AGTPBP1 Cytosolic carboxypeptidase 1 in Homo sapiens

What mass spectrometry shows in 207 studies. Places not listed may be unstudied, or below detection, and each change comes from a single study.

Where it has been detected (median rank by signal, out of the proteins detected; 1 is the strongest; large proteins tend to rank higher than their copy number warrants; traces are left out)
- temporal cortex — #930 of 4800 (2 studies, 760 to 1100)
- DKFZ-BT40 cells — #1500 of 5600 (1 study)
- KM12C cells — #1600 of 6800 (1 study)
- SW1463 cells — #1900 of 8600 (1 study)
- KM12SM cells — #1900 of 6700 (1 study)
- EGI-1 cells — #1800 of 5800 (1 study)
- LM2 cells — #2100 of 7400 (1 study)
- induced neurons — #2000 of 6700 (4 studies, 1700 to 3000)
- blood neutrophils — #1500 of 4100 (5 studies, 860 to 2200)
- iPSC-derived cortical neurons — #1700 of 4600 (1 study)
- D283 Med cells — #2700 of 9600 (1 study)
- embryoid bodies — #2400 of 7200 (1 study)
- DKFZ-BT66 cells — #2100 of 5700 (1 study)
- cortical organoids — #2200 of 5400 (2 studies, 2100 to 2200)
- sputum — #1500 of 2600 (1 study)
- white matter — #2500 of 6900 (1 study)
- prefrontal cortex — #2800 of 8500 (1 study)
- neutrophils — #1700 of 3200 (3 studies, 1700 to 2700)
- iPSC-derived neural cells — #2900 of 8300 (1 study)
- RC-K8 cells — #2900 of 7800 (1 study)
- embryonic stem cells — #3000 of 8100 (4 studies, 2600 to 4800)
- low-density neutrophils — #2000 of 3200 (1 study)
- kidney tubular epithelial cells — #3400 of 9200 (1 study)
- OCI-AML3 cells — #2400 of 4300 (1 study)
- induced pluripotent stem cells — #3200 of 7800 (13 studies, middle half 2800 to 3700)
- NCI-H660 cells — #3600 of 9500 (1 study)
- hESC-derived organoids — #3100 of 7200 (1 study)
- iPSC-derived neurons — #3300 of 7400 (4 studies, 2200 to 4000)
- temporal lobe — #2300 of 3800 (1 study)
- left ventricle — #2400 of 3800 (1 study)
- MM.1S cells — #3300 of 6900 (4 studies, 2600 to 4500)
- OCI-Ly1 cells — #3600 of 7900 (1 study)
- NALM-6 cells — #3700 of 8100 (1 study)
- iPSC-derived neuronal cells — #3600 of 7600 (1 study)
- HEK293T cells — #3500 of 7400 (15 studies, middle half 2600 to 4400)
- Huh7 cells — #3900 of 9000 (2 studies, 1500 to 6400)
- SK-N-BE(2) cells — #3400 of 6800 (2 studies, 2100 to 4700)
- LNCaP cells — #4000 of 8800 (1 study)
- HepG2 cells — #3900 of 8200 (3 studies, 1900 to 6300)
- SH-SY5Y cells — #4100 of 9400 (5 studies, 3900 to 5000)
- renal proximal tubular epithelial cells (Homo sapiens with BK polyomavirus) — #3700 of 7500 (1 study)
- perirhinal cortex — #3000 of 4900 (1 study)
- cultured cancer cells — #4000 of 8300 (1 study)
- renal proximal tubular epithelial cells — #3900 of 7500 (1 study)
- A549 cells — #4000 of 8100 (5 studies, 3200 to 6400)
- THP-1 macrophages — #3800 of 7100 (1 study)
- colon organoids — #3900 of 7500 (1 study)
- THP-1 macrophages (Homo sapiens with Vaccinia virus) — #3900 of 7200 (1 study)
- 1321N1 cells — #4700 of 11000 (1 study)
- SaOS-2 cells — #3800 of 7000 (1 study)
- mesenchymal stem cells — #3800 of 6900 (2 studies, 2900 to 4700)
- HEK293 cells — #4000 of 7700 (17 studies, middle half 3900 to 4600)
- lymphoma cell lines — #4400 of 9100 (1 study)
- H9 embryonic stem cells — #3200 of 4600 (1 study)
- NCI-H929 cells — #4300 of 8500 (1 study)
- neural progenitor cells — #4100 of 7500 (2 studies, 4000 to 4100)
- BT-549 cells — #4100 of 7500 (1 study)
- peripheral blood mononuclear cells — #3700 of 6100 (2 studies, 3400 to 4000)
- stem cell-derived cerebral organoids — #3600 of 5600 (1 study)
- SEM cells — #4300 of 8100 (1 study)
- substantia nigra — #3500 of 5200 (1 study)
- cerebral cortex — #3800 of 6200 (2 studies)
- hippocampal graft (Homo sapiens with Mus musculus) — #4200 of 7600 (1 study)
- RCC4 cells — #3900 of 6300 (1 study)
- T-REx-293 cells — #4200 of 7100 (2 studies, 3600 to 4800)
- HEK293T cells (Homo sapiens with Severe acute respiratory syndrome coronavirus 2) — #3600 of 5200 (1 study)
- iPSC-derived dopaminergic neurons — #4700 of 8800 (1 study)
- HEK293 Flp-In cells — #4600 of 8400 (1 study)
- cardiac organoids — #4100 of 6600 (1 study)
- DLD-1 cells — #4900 of 9300 (2 studies, 4700 to 5200)
- iPSC-derived cardiomyocytes — #5400 of 11000 (1 study)
- CD34+ hematopoietic stem/progenitor cells — #4300 of 7000 (1 study)
- RKO cells — #4300 of 7100 (2 studies, 3800 to 4900)
- kidney endothelial cells — #4800 of 8500 (1 study)
- neurons — #3900 of 5800 (1 study)
- pelvis bone marrow — #3800 of 5500 (1 study)
- QBI-293 cells — #4300 of 7000 (1 study)
- double-positive cells — #3900 of 5800 (1 study)
- MDA-MB-231 cells — #4500 of 7300 (8 studies, middle half 4100 to 4900)
- pluripotent stem cells — #3900 of 5600 (1 study)
- BE(2)-C cells — #4600 of 7400 (1 study)
- telencephalic organoids — #4100 of 5900 (1 study)
- iPSC-derived astrocytes (Homo sapiens with JC polyomavirus) — #4600 of 7600 (1 study)
- brain endothelial cells — #4900 of 8500 (1 study)
- lung endothelial cells — #4900 of 8500 (1 study)
- A549 cells (Homo sapiens with Influenza A virus) — #5000 of 8800 (2 studies, 4500 to 5600)
- iPSC-derived midbrain progenitor cells — #4400 of 6700 (1 study)
- T-ALL cells — #4600 of 7500 (1 study)
- cerebral organoids — #4700 of 7500 (3 studies, 3300 to 4900)
- NB1 cells — #4900 of 8300 (2 studies, 4500 to 5400)
- aortic endothelial cells — #5000 of 8600 (1 study)
- K562 cells — #4900 of 8100 (1 study)
- HT-29 cells — #5000 of 8300 (2 studies, 4000 to 6000)
- cardiac endothelial cells — #5100 of 8400 (1 study)
- HUVEC — #5200 of 8900 (2 studies, 5100 to 5400)
- HAP1 cells — #5000 of 7900 (4 studies, 2600 to 5700)
- blood outgrowth endothelial cells — #5100 of 8300 (1 study)
- liver endothelial cells — #5200 of 8400 (1 study)
- cholangiocytes — #4900 of 7500 (1 study)
- foreskin fibroblasts — #4800 of 7200 (1 study)
- trophectoderm-like cells — #5300 of 8600 (1 study)
- glioma stem cells — #5300 of 8500 (2 studies, 4200 to 6400)
- KCNR cells — #5400 of 8700 (1 study)
- urothelial cells — #5000 of 7500 (1 study)
- EBC-1 cells — #4900 of 7100 (1 study)
- Jurkat cells — #5100 of 7700 (3 studies, 2000 to 5100)
- placenta barrier model — #4900 of 7200 (1 study)
- OPM-2 cells — #5300 of 8100 (1 study)
- Flp-In 293 cells — #5100 of 7700 (1 study)
- JJN-3 cells — #5400 of 8400 (1 study)
- urothelial cells (Homo sapiens with BK polyomavirus) — #5100 of 7500 (1 study)
- MEL202 R625G-DEG cells — #5300 of 7900 (1 study)
- H441 cells — #5300 of 7700 (2 studies, 5000 to 5500)
- glioblastoma cells — #5700 of 8700 (2 studies, 5000 to 6400)
- HMC3 cells — #5600 of 8200 (1 study)
- SK-MEL-28 cells — #6400 of 11000 (1 study)
- LS180 cells — #6500 of 11000 (1 study)
- HCT116 cells — #6600 of 11000 (1 study)
- PC-3 cells — #6300 of 9000 (1 study)
- MDA-MB-468 cells — #6900 of 11000 (1 study)

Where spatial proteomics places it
- actin cytoskeleton, cytosol — HEK293 cells
- nucleus/chromatin — U2OS cells
- cytosol — iNeurons

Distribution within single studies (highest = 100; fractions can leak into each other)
- SK-BR-3 cells 100, BT-549 cells 95, HCC1187 cells 70, HCC1569 cells 61, down to HCC1954 cells 54
- CAL-51 cells 100, HCC1419 cells 78, SUM149PT cells 68, HCC1143 cells 68, down to T47D cells 45
- induced pluripotent stem cells 100, embryoid bodies 98, foreskin fibroblasts 35
- induced pluripotent stem cells 100, RKO cells 57, HT-29 cells 52
- induced pluripotent stem cells 100, HUVEC 18, iPSC-derived endothelial cells 13
- HEK293T cells 100, U2OS cells 35, HCT116 cells 32, RPE1 cells 32
- fractions of HEK293T cells: whole 100, microsomes 66, REEP5-positive ER membrane vesicles 34

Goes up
- primary B cells isolated from human peripheral blood and cultured; EBV infection (4 days) vs uninfected: 1.7x (n=3)
- primary B cells isolated from human peripheral blood and cultured; EBV infection (7 days) vs uninfected: 1.8x (n=3)
- primary B cells isolated from human peripheral blood and cultured; EBV infection (14 days) vs uninfected: 2x (n=3)
- primary B cells isolated from human peripheral blood and cultured; EBV infection (28 days) vs uninfected: 2x (n=3)
- 10-week cortical organoids differentiated from human induced pluripotent stem cells vs human induced pluripotent stem cells (UCLiOO017-A-1 line); cortical organoids (IDMA medium) vs undifferentiated iPSCs: 2.3x (n=3)
- 10-week cortical organoids differentiated from human induced pluripotent stem cells vs human induced pluripotent stem cells (UCLiOO017-A-1 line); cortical organoids (BrainPhys medium) vs undifferentiated iPSCs: 1.8x (n=3)
- human DLD-1 colorectal cancer cells; WEHI-092 (10 µM, 6 h) vs DMSO: 2.2x (n=5)
- human DLD-1 colorectal adenocarcinoma cells; WEHI-092 (6 h) vs DMSO: 2.2x (n=5)
- patient-derived GNS166 glioma stem cells cultured as adherent neural stem cell cultures; 5 µM FRB56 vs untreated: 1.6x (n=4)
- human HCC827 lung adenocarcinoma cells; gefitinib-resistant HCC827/GR vs parental HCC827: 2.1x (n=3)
- CD34-positive hematopoietic stem cells from mobilized peripheral blood of healthy donors, expanded in vitro; 14 days on 3D PDMS scaffolds vs day 0: 1.6x (n=4)
- human hiPSC-derived Ngn2-induced neurons vs human hiPSCs; Ngn2-induced neurons (18 days) vs hiPSCs: 3.3x (n=2)
- human iPSC-derived NGN2-induced glial-free excitatory neurons (igNeurons) differentiated from iPSCs; 9 days of differentiation vs undifferentiated iPSCs: 2.4x (n=3)
- human iPSC-derived NGN2-induced glial-free excitatory neurons (igNeurons) differentiated from iPSCs; day 40 neurons vs undifferentiated iPSCs: 3.7x (n=3)
- human iPSC-derived cells carrying doxycycline-inducible NGN2, cultured feeder-free; day 7 of neuronal induction vs undifferentiated iPSCs: 1.6x (n=3)
- human iPSC-derived cells carrying doxycycline-inducible NGN2, cultured feeder-free; day 14 of neuronal induction vs undifferentiated iPSCs: 1.6x (n=3)
- human induced pluripotent stem cells 201B7 vs human dermal fibroblasts HDF1388 in culture; iPSC 201B7 vs parental dermal fibroblasts: 2.7x (n=3)
- human KOLF2.1J iPSCs differentiated into neurons in culture; day 10 of neuronal differentiation vs undifferentiated iPSCs: 1.5x (n=5)
- human KOLF2.1J iPSCs differentiated into neurons in culture; day 14 of neuronal differentiation vs undifferentiated iPSCs: 1.8x (n=5)
- human KOLF2.1J iPSCs differentiated into neurons in culture; day 21 of neuronal differentiation vs undifferentiated iPSCs: 2x (n=5)
- human KOLF2.1J iPSCs differentiated into neurons in culture; day 28 of neuronal differentiation vs undifferentiated iPSCs: 1.8x (n=5)
- human NGN3-inducible iPSC-derived neurons (NGN3m line) differentiated in culture; day 5 vs day 3 of doxycycline-induced NGN3 differentiation: 2.1x (n=3)
- human LUHMES cells differentiated towards neurons in culture; day 15 of differentiation vs day 0, wild type: 2.5x (n=3)
- human MCF7 breast cancer cells; long-term estrogen-deprived (LTED) cells in their own estrogen-free medium vs parental cells in normal medium: 1.7x (n=3)
- human MCF7 breast cancer cells; tamoxifen-resistant (TAMR) cells with 4-hydroxytamoxifen vs parental cells in normal medium: 1.8x (n=3)
- human MCF7 breast cancer cells; long-term estrogen deprivation vs parental regular medium: 1.7x (n=3)
- human MDA-MB-231 breast cancer cells; palbociclib (7 days) vs DMSO, in serum-containing medium: 1.4x (n=2)
- human MDA-MB-231 breast cancer cells; palbociclib (7 days) vs DMSO, serum-free medium for the last 24 h: 1.4x (n=3)
- human MDA-MB-231 breast cancer cells vs human MCF-10A breast epithelial cells; MDA-MB-231 triple-negative breast cancer cells vs non-tumorigenic MCF-10A cells: 3.5x (n=9)
- human SH-SY5Y neuroblastoma cells; differentiated vs undifferentiated, wild type: 2.4x (n=3)
- human SH-SY5Y neuroblastoma cells; retinoic acid in 10% FBS for 6 days vs undifferentiated: 2.2x (n=3)
- human SH-SY5Y neuroblastoma cells; retinoic acid then retinoic acid plus TPA in 10% FBS for 6 days vs undifferentiated: 1.6x (n=3)
- human SH-SY5Y neuroblastoma cells; retinoic acid in 3% FBS for 6 days vs undifferentiated: 2.8x (n=3)
- human SH-SY5Y neuroblastoma cells; retinoic acid then retinoic acid plus TPA in 3% FBS for 6 days vs undifferentiated: 2.3x (n=3)
- intact dorsal forebrain-enriched telencephalic organoids grown from human H9 embryonic stem cells; day 90 vs day 60: 1.3x (n=3)

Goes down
- cultured human cells; covalent PIN1 inhibitor CL41 vs DMSO: 1.3x (n=2)
- pan-cytokeratin-positive keratinocytes laser-microdissected from FFPE skin biopsies of people; toxic epidermal necrolysis vs healthy skin: 2.4x (n=5)
- human GSC456 glioblastoma stem cells; YRDC knockdown vs control knockdown, both in high threonine medium: 1.4x (n=4)
- human HCT-116 colon cancer cells; CB039 (24 h) vs DMSO: 2.1x (n=4)
- human HCT-116 colon cancer cells; CB093 (24 h) vs DMSO: 1.7x (n=4)
- human HEK293T cells; chronic heat stress 39 °C for 1 day vs 37 °C, wild type: 1.6x (n=3)
- proliferative early-passage human IMR90 lung fibroblasts; Inflachromene (5 days) vs untreated: 1.7x (n=3)
- proliferative early-passage human IMR90 lung fibroblasts; DMAG-17 (3 days) vs untreated: 2.1x (n=3)
- proliferative early-passage human IMR90 lung fibroblasts; serum starvation (0.01% FBS, 1 day) vs complete medium: 1.6x (n=3)
- induced hepatocytes differentiated from human iPSCs in culture vs human induced pluripotent stem cells; induced hepatocytes vs iPSCs, both control: quantified only in iPSC control (n=5)
- H9 human embryonic stem cells differentiating into induced neurons by NGN2 induction; day 4 vs day 0 of neuronal differentiation: 1.4x (n=2)
- human iPSC-derived endothelial cells vs human induced pluripotent stem cells; iPSC-derived endothelial cells (day 21) vs undifferentiated iPSCs: 6.9x (n=3)
- human induced pluripotent stem cells differentiated into keratinocytes in culture; day 17 of differentiation vs day 0: 4.2x (n=5)
- human NGN3-inducible iPSC-derived neurons (NGN3m line) differentiated in culture; day 1 vs day 0 of doxycycline-induced NGN3 differentiation: 1.8x (n=3)
- human NGN3-inducible iPSC-derived neurons (NGN3m line) differentiated in culture; day 3 vs day 0 of doxycycline-induced NGN3 differentiation: 2.2x (n=3)
- human Ff-I01 iPSCs differentiated into hepatocyte-like cells in 2D culture; day 7 of differentiation vs day 0 iPSCs: 2x (n=3)
- human Ff-I01 iPSCs differentiated into hepatocyte-like cells in 2D culture; day 9 of differentiation vs day 0 iPSCs: 2.2x (n=3)
- human Ff-I01 iPSCs differentiated into hepatocyte-like cells in 2D culture; day 11 of differentiation vs day 0 iPSCs: 2.1x (n=3)
- human Ff-I01 iPSCs differentiated into hepatocyte-like cells in 2D culture; day 13 of differentiation vs day 0 iPSCs: 2.8x (n=3); this study has 2 more such comparisons
- human K029A melanoma cells; chronic BRAF-inhibitor resistant vs parental, both DMSO-treated: 1.7x (n=3)
- human LM3 hepatocellular carcinoma cells; MALAT1 knockdown vs negative control: quantified only in control (n=3)
- human LNCaP cells grown in charcoal-stripped serum medium; 10 nM R1881 vs ethanol vehicle: 1.6x (n=3)
- pancreatic cells differentiated in vitro from human embryonic stem cell line HUES8; day 59 duct-like organoids vs day 13 pancreatic progenitors: 1.5x (n=3)
- human PaTu-8902 pancreatic cancer cells; 500 nM brequinar (7 days) vs DMSO: 1.5x (n=3)
- human PC3 prostate cancer cells vs human RWPE-1 benign prostate epithelial cells; PC3 prostate cancer cells vs benign RWPE-1 cells, both in MEM: 1.6x (n=3)
- in vitro differentiated human SGBS adipocytes; 10 µM TBBPA vs DMSO (8 days): 2x (n=4)
- in vitro differentiated human SGBS adipocytes; 10 µM TCBPA vs DMSO (8 days): 1.7x (n=4)
- human THP-1 cells; Semliki Forest virus infection vs mock: 2.1x (n=4)
- human WERI-RB1 retinoblastoma cells; etoposide-resistant WERI-ETOR vs parental WERI-RB1: 1.8x (n=5)

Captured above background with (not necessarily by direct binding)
- streptavidin pull-downs of biotinylated proteins from human cells with doxycycline-inducible TurboID fusions; RAF1 catalytic domain-TurboID vs GFP-TurboID, both serum starved for 20 h: 2.1x (n=3)
- streptavidin pull-downs of biotinylated proteins from human cells with doxycycline-inducible TurboID fusions; RAF1 catalytic domain-TurboID vs GFP-TurboID, both amino acid starved for 30 min: 2.3x (n=3)
- His-tag pull-downs from cultured human cells; His-VAPA pull-down vs His-GFP alone: 2.9x (n=4)
- BioID streptavidin pull-downs of BirA*-GR from human Flp-In T-REx 293 cells vs streptavidin pull-downs of BirA* control from human Flp-In T-REx 293 cells; BirA*-GR pull-down vs BirA* alone, both vehicle-treated: 4.7x (n=2)
- streptavidin pull-downs of biotinylated proteins from human HEK293 Flp-In T-REx cells carrying BirA*-FLAG-HDLBP; BirA*-FLAG-HDLBP induced (doxycycline) vs uninduced, both with biotin: quantified only in HDLBP BioID (n=2)
- Strep affinity pull-downs from human HEK293T cells; TwinStrep-AMPK alpha1 pull-down vs vector control pull-down: 5.9x (n=3)
- Strep-Tactin pull-downs from human HEK293T cell lysate; H1.2 pull-down vs empty beads: quantified only in H1.2 (n=3)
- BioID1 streptavidin pull-downs from human HEK293T cells; BioID1-LRRK2 pull-down vs BioID1 tag alone: 5.9x (n=8)
- BioID2 streptavidin pull-downs from human HEK293T cells; BioID2-LRRK2 pull-down vs BioID2 tag alone: 14x (n=9)
- anti-FLAG pull-downs from human OVCAR5 cells; FLAG-CT45 pull-down vs FLAG alone: quantified only in FLAG-CT45 (n=3)
- streptavidin pull-downs of biotinylated proteins from human U87-MG cells expressing doxycycline-induced MX2 constructs with TurboID; MX2-TurboID fusion vs TurboID released from MX2 (T2A control), both infected with HSV-1: quantified only in MX2 HSV-1 (n=4)

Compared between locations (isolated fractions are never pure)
- Homo sapiens CD4+ T cells; nucleus vs cytosol, resting cells: 1.6x lower (n=3)
- Homo sapiens CD4+ T cells; membrane/organelle fraction vs cytosol, resting cells: 2.1x lower (n=3)
- Homo sapiens; fibroblasts vs iPSCs: 2.9x lower (n=3)
- Homo sapiens; foreskin fibroblasts vs H9 embryonic stem cells: 1.6x lower (n=3)
- Homo sapiens; foreskin fibroblasts vs HS980 embryonic stem cells: 1.5x lower (n=3)
- human HEK293T cells expressing cleavable epitope-tagged REEP5; microsomes vs cell lysate: 1.7x lower (n=3)
- human HEK293T cells expressing cleavable epitope-tagged SEC61b; microsomes vs cell lysate: 1.7x lower (n=3)
- Homo sapiens; HT-29 cells vs iPSCs: 1.9x lower (n=3)
- Homo sapiens; HUVECs vs iPSCs: 5.2x lower (n=3)
- Homo sapiens; RKO cells vs iPSCs: 1.8x lower (n=3)

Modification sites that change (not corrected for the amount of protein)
- S1168 phosphorylation (Q9UPW5): human BL-2 Burkitt lymphoma cells; 30 min anti-IgM stimulation vs unstimulated, both with DMSO solvent: 1.5x higher (n=2)
- S1168 phosphorylation (Q9UPW5): human DLD-1 cells; 10% serum (10 min) vs untreated: 2.3x higher (n=4)